# Oryza sativa Os10g0492000 protein (Os10g0492000) [A0A0P0XWA7]

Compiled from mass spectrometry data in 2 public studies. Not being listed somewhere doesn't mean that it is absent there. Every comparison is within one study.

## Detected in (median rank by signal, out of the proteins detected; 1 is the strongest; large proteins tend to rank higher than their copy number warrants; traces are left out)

  seedling  no. 220 of 4200 (1 study)
  shoot (Oryza sativa with Rhizoctonia solani)  no. 440 of 4300 (1 study)
  shoot  no. 460 of 4300 (1 study)

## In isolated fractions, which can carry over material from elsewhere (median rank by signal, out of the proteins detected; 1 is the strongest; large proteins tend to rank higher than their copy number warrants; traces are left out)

  shoot, extracellular vesicles  no. 580 of 3900 (1 study)
  shoot, extracellular vesicles (Oryza sativa with Rhizoctonia solani)  no. 540 of 3300 (1 study)